Title: Fermitin family homolog 3 (FERMT3), Homo sapiens [Q86UX7] (entries 1 to 275 of 550)

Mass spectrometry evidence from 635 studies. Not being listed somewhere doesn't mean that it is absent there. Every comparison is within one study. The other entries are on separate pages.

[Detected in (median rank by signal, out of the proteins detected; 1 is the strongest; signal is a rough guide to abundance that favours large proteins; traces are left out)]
- blood platelets | rank 10 of 2600 (4 studies, 8 to 19)
- platelets | rank 18 of 3100 (7 studies, 6 to 69)
- macrophages | rank 74 of 3600 (2 studies, 57 to 92)
- peripheral blood mononuclear cells | rank 97 of 5900 (5 studies, 26 to 660)
- monocytes (Homo sapiens with Zika virus) | rank 72 of 2800 (1 study)
- leukocytes | rank 46 of 880 (1 study)
- KG-1a cells | rank 120 of 6000 (1 study)
- white blood cells | rank 79 of 2100 (2 studies, 44 to 110)
- microglia | rank 150 of 7200 (1 study)
- SET-2 cells | rank 140 of 5900 (1 study)
- low-density neutrophils | rank 110 of 3200 (1 study)
- iPSC-derived macrophages | rank 140 of 4500 (4 studies, 67 to 300)
- THP-1 cells (Homo sapiens with Mycobacterium marinum) | rank 120 of 3100 (1 study)
- intermediate monocytes | rank 150 of 4100 (1 study)
- monocyte-derived mature dendritic cells | rank 140 of 3900 (1 study)
- CD4+CCR6+ T cells | rank 160 of 5000 (1 study)
- THP-1 macrophages (Homo sapiens with Vaccinia virus) | rank 200 of 7200 (1 study)
- THP-1 macrophages | rank 160 of 4800 (9 studies, middle half 99 to 180)
- peripheral blood leukemia cells | rank 180 of 5600 (3 studies, 120 to 290)
- monocyte-derived mature dendritic cells (Homo sapiens with Human alphaherpesvirus 1) | rank 150 of 3900 (1 study)
- blood neutrophils | rank 140 of 3500 (10 studies, middle half 120 to 170)
- mature monocyte-derived dendritic cells (Homo sapiens with human herpesvirus 2) | rank 160 of 3800 (1 study)
- monocyte-derived mature dendritic cells (Homo sapiens with Human alphaherpesvirus 2) | rank 160 of 3900 (1 study)
- HCCLM3 cells | rank 200 of 5800 (1 study)
- HEL92.1.7 cells | rank 200 of 5800 (1 study)
- cerebral thrombus | rank 62 of 530 (1 study)
- CD34+ bone marrow cells | rank 180 of 4100 (1 study)
- memory T cells | rank 220 of 5500 (1 study)
- mature monocyte-derived dendritic cells | rank 180 of 3800 (1 study)
- NCI-H929 cells | rank 280 of 8500 (1 study)
- AML blasts | rank 240 of 5800 (2 studies, 220 to 260)
- CD8+ T cell clones | rank 170 of 2800 (1 study)
- monocyte-derived macrophages | rank 190 of 3400 (11 studies, middle half 110 to 260)
- HMy2.C1R cells | rank 280 of 7700 (1 study)
- mural thrombus | rank 130 of 1700 (1 study)
- T2 cells | rank 220 of 4700 (1 study)
- neutrophils | rank 180 of 3100 (4 studies, 120 to 260)
- RS4;11 cells | rank 250 of 5800 (1 study)
- MEG-01 cells | rank 290 of 7300 (2 studies, 230 to 350)
- CD34+ hematopoietic stem/progenitor cells | rank 290 of 7000 (1 study)
- naive T cells | rank 260 of 5400 (1 study)
- mature monocyte-derived dendritic cells (Homo sapiens with human herpesvirus 1) | rank 220 of 3800 (1 study)
- kidney endothelial cells | rank 330 of 8500 (1 study)
- lymphoblastoid cells | rank 220 of 3600 (2 studies, 190 to 250)
- iPSC-derived microglia | rank 250 of 4800 (4 studies, 140 to 320)
- Kasumi-1 cells | rank 250 of 4500 (3 studies, 240 to 390)
- NALM-6 cells | rank 330 of 8100 (1 study)
- occipital artery | rank 240 of 4200 (1 study)
- monocytes | rank 200 of 2900 (4 studies, 67 to 400)
- peripheral blood AML blasts | rank 280 of 5500 (1 study)
- NB4 cells | rank 270 of 4900 (2 studies, 130 to 410)
- ME-1 cells | rank 290 of 5800 (1 study)
- regulatory T cells | rank 210 of 3100 (1 study)
- conventional CD4+ T cells | rank 220 of 3000 (1 study)
- CD3+ T cells | rank 220 of 3100 (1 study)
- thrombus | rank 170 of 1800 (2 studies, 38 to 300)
- skin mast cells | rank 220 of 2900 (1 study)
- vertebral bone marrow | rank 120 of 760 (1 study)
- lung endothelial cells | rank 390 of 8500 (1 study)
- cardiac endothelial cells | rank 400 of 8400 (1 study)
- skin-derived mast cells | rank 280 of 4100 (1 study)
- MUTZ-3 cells | rank 290 of 4200 (1 study)
- adipose tissue mast cells | rank 250 of 3000 (1 study)
- peripheral blood leukocytes | rank 290 of 4100 (1 study)
- leukemic stem/progenitor cells | rank 410 of 7800 (1 study)
- KG-1 cells | rank 360 of 6000 (1 study)
- Mono-Mac-6 cells | rank 360 of 6000 (1 study)
- HL-60 cells | rank 320 of 4600 (6 studies, 200 to 400)
- vertebra bone marrow | rank 350 of 5400 (1 study)
- UT-7 cells | rank 360 of 5900 (1 study)
- pleura | rank 360 of 5500 (1 study)
- THP-1 cells (Homo sapiens with Semliki Forest virus) | rank 340 of 4900 (1 study)
- pelvis | rank 360 of 5400 (1 study)
- vertebra | rank 370 of 5700 (1 study)
- bone marrow reticulocytes | rank 210 of 1700 (1 study)
- brain microvascular endothelial cells | rank 400 of 6500 (2 studies, 260 to 540)
- PLB-985 cells | rank 390 of 5900 (1 study)
- LOUCY cells | rank 310 of 3600 (1 study)
- CD4+ CAR-T cells | rank 370 of 5100 (1 study)
- brain endothelial cells | rank 470 of 8500 (1 study)
- liver sinusoidal endothelial cells | rank 430 of 6800 (1 study)
- circulating osteoprogenitor cells | rank 280 of 2900 (1 study)
- bone marrow leukemic blasts | rank 240 of 2200 (1 study)
- mobilized peripheral blood CD34+ cells | rank 480 of 8300 (1 study)
- platelet-rich fibrin | rank 71 of 180 (1 study)
- endothelial cells | rank 350 of 4300 (1 study)
- SD-1 cells | rank 410 of 5700 (1 study)
- SKM-1 cells | rank 420 of 6000 (1 study)
- U937 cells | rank 400 of 5400 (6 studies, 260 to 560)
- K562 cells | rank 430 of 5900 (23 studies, middle half 320 to 960)
- CD8+ CAR-T cells | rank 450 of 6400 (1 study)
- aortic endothelial cells | rank 440 of 6100 (2 studies, 300 to 570)
- acute myeloid leukemia cells | rank 370 of 4300 (1 study)
- T cells | rank 350 of 3700 (7 studies, 150 to 770)
- OPM-2 cells | rank 520 of 8100 (1 study)
- pelvis bone marrow | rank 430 of 5500 (1 study)
- bone marrow | rank 360 of 3800 (2 studies, 330 to 400)
- THP-1 cells | rank 390 of 4400 (20 studies, middle half 200 to 530)
- Burkitt lymphoma tumor | rank 420 of 4900 (1 study)
- MM6 cells | rank 480 of 5900 (1 study)
- MOLT-16 cells | rank 360 of 3400 (1 study)
- intervertebral disc (Homo sapiens with Mycobacterium tuberculosis) | rank 240 of 1400 (1 study)
- ML-2 cells | rank 480 of 5800 (1 study)
- A673 cells | rank 490 of 5900 (2 studies, 420 to 560)
- chronic lymphocytic leukemia cells | rank 390 of 3800 (3 studies, 240 to 740)
- U1 cells (Homo sapiens with Human immunodeficiency virus 1) | rank 510 of 6400 (1 study)
- synovial membrane | rank 530 of 7000 (1 study)
- umbilical cord blood | rank 310 of 2200 (1 study)
- CD8+ T cells | rank 330 of 2400 (4 studies, 180 to 490)
- HSB-2 cells | rank 390 of 3300 (1 study)
- UPMM2 cells | rank 370 of 3000 (1 study)
- KMS-34 cells | rank 480 of 4700 (1 study)
- lymphoma cell lines | rank 680 of 9100 (1 study)
- Jurkat cells | rank 570 of 5900 (18 studies, middle half 480 to 1100)
- B-ALL cells | rank 320 of 1800 (1 study)
- JeKo-1 cells | rank 550 of 5500 (1 study)
- liver metastasis | rank 620 of 7000 (1 study)
- skull bone marrow | rank 490 of 4300 (1 study)
- CCRF-CEM cells | rank 460 of 3600 (1 study)
- dermal lymphatic endothelial cells | rank 530 of 4600 (1 study)
- melanoma | rank 610 of 6100 (2 studies, 290 to 920)
- activated CD4+ T cells | rank 460 of 3400 (1 study)
- thymus | rank 430 of 3100 (1 study)
- sputum | rank 330 of 1800 (2 studies, 170 to 490)
- spleen | rank 450 of 3200 (1 study)
- MV4-11 cells | rank 630 of 6300 (6 studies, 390 to 2200)
- CD4+ T cells | rank 580 of 5200 (4 studies, 160 to 1900)
- AML cells | rank 620 of 5800 (4 studies, 270 to 620)
- carotid atherosclerotic plaque | rank 440 of 3000 (2 studies, 360 to 530)
- skull | rank 530 of 4200 (2 studies, 450 to 600)
- HEL cells | rank 600 of 5500 (1 study)
- OCI-AML5 cells | rank 620 of 5900 (1 study)
- naive B cells | rank 480 of 3300 (2 studies, 370 to 590)
- Hs 766T cells | rank 410 of 2400 (2 studies, 410 to 420)
- dermal microvascular endothelial cells | rank 680 of 6500 (1 study)
- bone marrow plasma cells | rank 600 of 4900 (2 studies, 300 to 890)
- tumor-associated macrophages | rank 580 of 4700 (2 studies, 63 to 1100)
- induced regulatory T cells | rank 510 of 3500 (1 study)
- BxPC-3 cells | rank 500 of 3300 (3 studies, 470 to 510)
- pancreatic stroma | rank 640 of 5300 (1 study)
- P12-ICHIKAWA cells | rank 510 of 3300 (1 study)
- placenta barrier model | rank 750 of 7000 (1 study)
- OCI-AML3 cells | rank 590 of 4300 (3 studies, 430 to 1100)
- H1792 cells | rank 480 of 2900 (1 study)
- liver endothelial cells | rank 830 of 8400 (1 study)
- drain fluid | rank 350 of 1500 (1 study)
- bile duct | rank 620 of 4600 (1 study)
- EOL-1 cells | rank 700 of 5900 (1 study)
- PEER cells | rank 540 of 3400 (1 study)
- PL-21 cells | rank 710 of 5700 (1 study)
- sonicate fluid | rank 410 of 1900 (2 studies, 180 to 630)
- HUVEC | rank 740 of 6000 (7 studies, 150 to 2900)
- intestine | rank 490 of 2600 (1 study)
- ALL-SIL cells | rank 550 of 3300 (1 study)
- intervertebral disc | rank 360 of 1400 (1 study)
- Ramos cells | rank 650 of 4500 (5 studies, 320 to 1200)
- T-ALL cells | rank 840 of 7500 (1 study)
- urinary bladder | rank 540 of 3100 (2 studies, 250 to 830)
- exhaled breath condensate | rank 160 of 270 (1 study)
- blood serum | rank 230 of 540 (4 studies, 110 to 270)
- OCI-Ly1 cells | rank 890 of 7900 (1 study)
- lung tumor | rank 690 of 4700 (5 studies, 380 to 1300)
- reticulocytes | rank 340 of 1200 (1 study)
- WM239A cells | rank 880 of 7200 (1 study)
- tonsil | rank 620 of 3600 (2 studies, 530 to 720)
- head and neck squamous cell carcinoma tumor | rank 1000 of 9200 (1 study)
- B cells | rank 570 of 2900 (3 studies, 300 to 720)
- temporal artery | rank 690 of 4200 (1 study)
- SEM cells | rank 960 of 8100 (1 study)
- surgical drain fluid | rank 440 of 1700 (1 study)
- MM.1S cells | rank 820 of 5900 (7 studies, 380 to 2000)
- 3D bone model | rank 630 of 3300 (1 study)
- umbilical vein endothelial cells | rank 830 of 5600 (4 studies, 170 to 1800)
- red blood cells | rank 280 of 650 (6 studies, 110 to 360)
- carotid artery | rank 520 of 2200 (1 study)
- mitral valve | rank 620 of 3000 (1 study)
- hematopoietic stem cells | rank 670 of 3500 (1 study)
- blood | rank 350 of 950 (3 studies, 130 to 370)
- HPB-ALL cells | rank 660 of 3200 (1 study)
- lymph node perfusate | rank 440 of 1500 (1 study)
- LP-1 cells | rank 1100 of 8100 (1 study)
- UPMM3 cells | rank 690 of 3200 (1 study)
- aortic valve | rank 760 of 3800 (1 study)
- gingival crevicular fluid (Homo sapiens with microbial community) | rank 610 of 2500 (1 study)
- H460 cells | rank 850 of 4800 (2 studies, 320 to 1400)
- breast | rank 950 of 5900 (3 studies, 820 to 1800)
- abdominal aorta | rank 310 of 600 (1 study)
- MOLM-13 cells | rank 960 of 5800 (3 studies, 280 to 3500)
- bronchoalveolar lavage fluid | rank 560 of 2000 (3 studies, 260 to 1300)
- ECRF24 cells | rank 730 of 3300 (1 study)
- gastric tumor tissue immune cells | rank 520 of 1600 (1 study)
- MOLT-4 cells | rank 960 of 5600 (2 studies, 690 to 1200)
- Merkel cell carcinoma xenograft tumor (Homo sapiens with Mus musculus) | rank 1300 of 11000 (1 study)
- pancreatic tumor | rank 930 of 5100 (4 studies, 840 to 1300)
- blood plasma | rank 300 of 520 (19 studies, middle half 250 to 340)
- KARPAS-45 cells | rank 810 of 3400 (1 study)
- jejunal mucosa | rank 1100 of 6400 (1 study)
- metastatic pancreatic ductal adenocarcinoma tumor | rank 1200 of 7000 (1 study)
- lung alveoli | rank 590 of 1700 (1 study)
- nasal mucosa | rank 910 of 4000 (1 study)
- mature scar | rank 540 of 1400 (1 study)
- ovarian tumor | rank 1200 of 7300 (3 studies, 970 to 1900)
- RPMI 8226 cells | rank 1000 of 4900 (1 study)
- SIG-M5 cells | rank 1100 of 5800 (1 study)
- alveoli | rank 550 of 1400 (1 study)
- dermis | rank 740 of 2500 (2 studies, 560 to 920)
- femoral artery | rank 900 of 3600 (1 study)
- uterine fluid | rank 740 of 2400 (1 study)
- RC-K8 cells | rank 1300 of 7800 (1 study)
- saliva | rank 420 of 750 (4 studies, 320 to 530)
- infected red blood cells (Plasmodium falciparum with Homo sapiens) | rank 680 of 1900 (1 study)
- OSU-CLL cells | rank 460 of 840 (1 study)
- medulloblastoma tumor | rank 1400 of 8300 (1 study)
- wound fluid | rank 440 of 750 (1 study)
- glomeruli | rank 1000 of 4000 (2 studies, 990 to 1000)
- epithelium overlying fibroblastic foci | rank 810 of 2500 (1 study)
- lung | rank 940 of 3200 (10 studies, middle half 800 to 1100)
- pancreatic tumor stroma | rank 730 of 1900 (1 study)
- colon | rank 1100 of 4300 (8 studies, middle half 1000 to 1600)
- skin | rank 1100 of 4100 (6 studies, 760 to 1500)
- ileum | rank 1000 of 3500 (1 study)
- oral squamous cell carcinoma | rank 1200 of 4600 (1 study)
- SU.86.86 cells | rank 1500 of 7900 (1 study)
- liver | rank 1200 of 4700 (19 studies, middle half 970 to 2200)
- thoracic aorta | rank 1500 of 6800 (1 study)
- tumor interstitial fluid | rank 850 of 2200 (1 study)
- duodenum | rank 620 of 1200 (1 study)
- thyroid | rank 790 of 1900 (1 study)
- adrenal gland | rank 1400 of 6300 (3 studies, 870 to 2100)
- glioblastoma | rank 1200 of 4300 (4 studies, 1000 to 4300)
- meningioma | rank 610 of 1100 (1 study)
- breast tumor | rank 1100 of 3700 (6 studies, 860 to 2400)
- KBM-7 cells | rank 1600 of 7500 (1 study)
- distal colon | rank 740 of 1600 (1 study)
- liver microtissues | rank 680 of 1300 (1 study)
- colon mucosa | rank 1200 of 3700 (4 studies, 880 to 1300)
- colorectal tumor | rank 1200 of 4000 (5 studies, 670 to 1700)
- olfactory mucosa | rank 1100 of 3300 (1 study)
- SUP-T1 cells | rank 990 of 2700 (2 studies, 480 to 1500)
- proximal colon | rank 760 of 1600 (1 study)
- ovarian carcinoma | rank 1300 of 4400 (1 study)
- meninges | rank 1000 of 2800 (2 studies, 650 to 1400)
- pancreatic tumor epithelium | rank 1100 of 3200 (1 study)
- fibroblastic foci | rank 870 of 2000 (2 studies, 810 to 940)
- saliva (microbial community with Homo sapiens) | rank 660 of 1100 (1 study)
- subcutaneous adipose tissue | rank 1300 of 3900 (3 studies, 1200 to 2000)
- OCI-AML2 cells | rank 1500 of 5200 (2 studies, 1200 to 1800)
- C1R cells | rank 1000 of 2200 (1 study)
- pancreatic ductal adenocarcinoma cells | rank 820 of 1400 (1 study)
- mesenchymal stem cells | rank 1900 of 7500 (1 study)
- MD55A3 cells | rank 1900 of 7700 (1 study)
- thyroid gland | rank 1400 of 4100 (2 studies, 1200 to 1600)
- adrenal medulla | rank 1100 of 2400 (1 study)
- JJN-3 cells | rank 2100 of 8400 (1 study)
- rectal cancer | rank 1400 of 4000 (1 study)
- exocrine pancreas parenchyma | rank 1100 of 2500 (1 study)
- nasal secretions | rank 850 of 1400 (1 study)
- infrarenal aorta | rank 1100 of 2300 (1 study)
- coronary artery endothelial cells | rank 1500 of 3900 (4 studies, 430 to 2000)
- jejunal enterocytes | rank 1800 of 6200 (1 study)
- colon submucosa/wall | rank 1300 of 3000 (1 study)
- tumor | rank 1900 of 6200 (1 study)
- valve interstitial cells | rank 2100 of 7600 (1 study)
- decidua | rank 1000 of 1900 (1 study)
- left ventricle myocardium | rank 1300 of 2800 (1 study)
- medulloblastoma | rank 2100 of 7700 (2 studies, 1400 to 2800)
- dermal interstitial fluid | rank 880 of 1300 (1 study)
- glomerulus | rank 1100 of 1800 (4 studies, 690 to 1600)
- terminal ileum | rank 960 of 1500 (1 study)
- U-87 MG cells | rank 1800 of 5500 (2 studies, 800 to 2800)
- myoblasts | rank 1100 of 2000 (1 study)
- colorectal adenoma | rank 1800 of 5200 (2 studies, 1400 to 2200)
- appendix | rank 1100 of 2000 (1 study)
- soleus muscle | rank 1500 of 3600 (1 study)
- hepatic stellate cells | rank 2000 of 6400 (1 study)